CILP Cartilage intermediate layer protein 1 in Homo sapiens

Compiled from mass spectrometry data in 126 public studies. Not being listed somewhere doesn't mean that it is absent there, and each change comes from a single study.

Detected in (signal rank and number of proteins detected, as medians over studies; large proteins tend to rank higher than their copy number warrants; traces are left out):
• intervertebral disc | rank 8 of 750 (2 studies, 5 to 10)
• articular cartilage deep zone | rank 4 of 99 (1 study)
• outer annulus fibrosus | rank 17 of 1500 (1 study)
• NP/inner annulus fibrosus | rank 14 of 990 (1 study)
• inner annulus fibrosus | rank 14 of 970 (1 study)
• articular cartilage | rank 12 of 630 (3 studies, 9 to 17)
• cartilage | rank 13 of 620 (1 study)
• nucleus pulposus | rank 12 of 450 (2 studies, 8 to 15)
• articular cartilage middle zone | rank 7 of 110 (1 study)
• articular cartilage superficial zone | rank 10 of 120 (1 study)
• uterine fluid | rank 50 of 2400 (1 study)
• muscle-tendon tissue | rank 70 of 3000 (1 study)
• palmar fascia | rank 17 of 160 (1 study)
• cartilage chondrocytes | rank 82 of 3100 (1 study)
• right ventricle myocardium | rank 100 of 2600 (1 study)
• annulus fibrosus | rank 23 of 100 (1 study)
• intervertebral disc (Homo sapiens with Mycobacterium tuberculosis) | rank 160 of 1400 (1 study)
• thoracic aorta | rank 470 of 6800 (1 study)
• myocardium | rank 340 of 2800 (1 study)
• articular chondrocytes | rank 570 of 7200 (1 study)
• sonicate fluid | rank 360 of 1900 (2 studies, 240 to 480)
• occipital artery | rank 540 of 4200 (1 study)
• aortic valve | rank 520 of 3800 (1 study)
• heart | rank 480 of 2800 (5 studies, 150 to 1500)
• left ventricle myocardium | rank 480 of 2800 (1 study)
• vertebra | rank 700 of 5700 (1 study)
• pleura | rank 740 of 5500 (1 study)
• temporal artery | rank 650 of 4200 (1 study)
• synovial membrane | rank 920 of 7000 (1 study)
• urine | rank 460 of 1500 (9 studies, middle half 390 to 630)
• surgical drain fluid | rank 580 of 1700 (1 study)
• coronary artery | rank 420 of 880 (1 study)
• interventricular septum | rank 1100 of 5400 (1 study)
• cultured adipocytes | rank 1200 of 6000 (1 study)
• blood plasma | rank 530 of 1100 (2 studies, 520 to 550)
• skull bone marrow | rank 1100 of 4300 (1 study)
• pancreatic stroma | rank 1200 of 5300 (1 study)
• breast tumor | rank 1300 of 4900 (3 studies, 850 to 1300)
• heart left ventricle | rank 1300 of 5500 (3 studies, 1300 to 1800)
• alveoli | rank 680 of 1400 (1 study)
• left atrial appendage | rank 880 of 2200 (1 study)
• skeletal muscle | rank 1100 of 3100 (8 studies, middle half 640 to 1300)
• Burkitt lymphoma tumor | rank 1400 of 4900 (1 study)
• mitral valve | rank 910 of 1900 (2 studies, 320 to 1500)
• skin | rank 1300 of 3700 (5 studies, 980 to 1600)
• pancreatic tumor | rank 2000 of 8200 (2 studies, 1900 to 2100)
• pancreatic tumor stroma | rank 970 of 1900 (1 study)
• vertebra bone marrow | rank 1700 of 5400 (1 study)
• amniotic fluid | rank 930 of 1700 (2 studies, 790 to 1100)
• blood serum | rank 820 of 1300 (1 study)
• melanoma | rank 1800 of 6100 (2 studies, 1200 to 2300)
• drain fluid | rank 940 of 1500 (1 study)
• breast | rank 2000 of 6600 (2 studies, 2000 to 2100)
• right atrial appendage | rank 1700 of 3900 (1 study)
• oral squamous cell carcinoma | rank 1800 of 4600 (1 study)
• ovarian carcinoma | rank 1800 of 4400 (1 study)
• anus | rank 1400 of 2600 (1 study)
• skull | rank 2000 of 5100 (1 study)
• lentoid bodies | rank 2700 of 8700 (1 study)
• skeletal muscle fibers | rank 1500 of 2700 (2 studies, 1000 to 2000)
• choroid plexus organoids | rank 2500 of 6300 (1 study)
• left ventricle | rank 2200 of 4700 (4 studies, 1300 to 2800)
• pelvis | rank 2400 of 5400 (1 study)
• exocrine pancreas parenchyma | rank 2500 of 5900 (1 study)
• subcutaneous adipose tissue | rank 2300 of 4800 (2 studies, 1400 to 3200)
• soleus muscle | rank 2000 of 3600 (1 study)
• left atrium | rank 2500 of 5300 (1 study)
• colorectal tumor | rank 3500 of 10000 (1 study)
• ovarian tumor | rank 3300 of 7300 (3 studies, 1300 to 5600)
• lung | rank 4400 of 9800 (2 studies, 3100 to 5700)
• carotid atherosclerotic plaque | rank 3000 of 4400 (1 study)
• metastatic pancreatic ductal adenocarcinoma tumor | rank 3800 of 7000 (1 study)
• urinary bladder | rank 3200 of 4600 (1 study)
• T cells | rank 3500 of 5400 (1 study)
• pancreas | rank 4100 of 6400 (1 study)
• OVCAR-3 cells | rank 4400 of 7300 (1 study)
• liver spheroids | rank 4000 of 5900 (1 study)
• head and neck squamous cell carcinoma tumor | rank 5100 of 9200 (1 study)
• 1321N1 cells | rank 6200 of 11000 (1 study)
• Huh7 cells | rank 7400 of 11000 (1 study)

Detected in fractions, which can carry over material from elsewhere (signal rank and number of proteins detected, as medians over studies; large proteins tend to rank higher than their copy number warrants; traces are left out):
• palmar fascia, decellularized extracellular matrix | rank 3 of 430 (1 study)
• osteochondral explant culture medium, culture medium | rank 8 of 450 (1 study)
• articular cartilage explants, culture medium | rank 18 of 460 (1 study)
• Achilles tendon, fascicles | rank 8 of 59 (1 study)
• anterior tibialis tendon, fascicles | rank 10 of 78 (1 study)
• palmar fascia, culture medium | rank 18 of 140 (1 study)
• anterior tibialis tendon, interfascicular matrix | rank 18 of 110 (1 study)
• Achilles tendon, interfascicular matrix | rank 18 of 95 (1 study)
• NALM-6 cells, SMA-resistant membranes | rank 49 of 580 (1 study)
• bronchial epithelial cells, mucus | rank 260 of 4000 (1 study)
• synovial fluid, depleted of abundant proteins | rank 91 of 350 (1 study)
• nasal epithelial cells, mucus | rank 530 of 4000 (1 study)

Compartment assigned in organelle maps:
• mitochondrion (UniProt gives secreted and extracellular space) | NCI-H1975 cells

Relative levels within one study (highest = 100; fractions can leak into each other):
• BT-20 cells 100, MDA-MB-157 cells 76, HCC38 cells 73, HCC1419 cells 65, down to SUM149PT cells 34

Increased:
• surgically resected breast tissue from patients with triple-negative breast cancer; triple-negative breast tumor vs matched adjacent non-tumor tissue: 2.6× (n=9)
• left ventricular myocardial tissue of human adults; aortic valve stenosis vs mitral valve regurgitation: 2.2× (n=17)
• PMA-differentiated human THP-1 macrophages vs human THP-1 cells; PMA-differentiated M0 macrophages vs undifferentiated THP-1 monocytes: quantified only in M0 (n=3)

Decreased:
• adrenal gland tissue from children; adrenocortical tumour vs normal adrenal tissue: 1.7× (n=32)
• albumin-depleted amniotic fluid from pregnant women; about 26 weeks vs about 20 weeks of gestation: 1.7× (n=7)
• aortic valve tissue from human patients; severe calcific aortic stenosis vs non-stenotic controls: 3.6× (n=9)
• high-abundance-protein-depleted serum from adult humans; COVID-19 patients vs healthy controls: 1.5× (n=7)
• adipocytes differentiated in culture from stromal vascular fraction cells of human subcutaneous adipose tissue; rosiglitazone vs solvent control: quantified only in solvent (n=7)
• human induced pluripotent stem cells 201B7 vs human dermal fibroblasts HDF1388 in culture; iPSC 201B7 vs parental dermal fibroblasts: quantified only in Fibroblasts (n=3)
• human palmar fascia tissue explants; Dupuytren's cord vs normal palmar fascia: 6.7× (n=4)
• human palmar fascia tissue explants; Dupuytren's nodule vs normal palmar fascia: 16× (n=4)
• full-thickness skin biopsies from leg wounds of healthy older adults; 7 days after wounding vs 1 day after wounding: 1.5× (n=14)
• sonicate fluid from arthroplasty components removed at revision surgery from people; periprosthetic joint infection vs non-infectious arthroplasty failure: 6× (n=24)
• postoperative abdominal drain fluid from patients after pancreatic surgery; postoperative leakage vs no leakage, day 1 after surgery: 1.5× (n=14)
• postoperative abdominal drain fluid from patients after pancreatic surgery; postoperative leakage vs no leakage, day 3 after surgery: 1.6× (n=14)
• urine of people in living kidney transplantation; recipients 4 weeks after transplantation vs donors before transplantation: 2.7× (n=23)

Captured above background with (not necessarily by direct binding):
• human cerebrospinal fluid peptides in the flow-through of mixed-mode anion exchange glycopeptide enrichment; nanoparticle set A enrichment vs no nanoparticles: 13× (n=2)
• human cerebrospinal fluid peptides in the flow-through of mixed-mode anion exchange glycopeptide enrichment; nanoparticle set B enrichment vs no nanoparticles: 4.6× (n=2)

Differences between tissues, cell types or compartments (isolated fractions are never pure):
• laser-capture microdissected formalin-fixed lung tissue from humans; fibroblastic foci vs IPF alveoli: 7.2× lower (n=12)
• Homo sapiens; stroma vs tumor epithelium: 12× higher (n=15)
• Homo sapiens; skull vs vertebra: 2.3× lower (n=15)
• Homo sapiens; subacromial bursa vs supraspinatus tendon: 3.7× lower (n=7)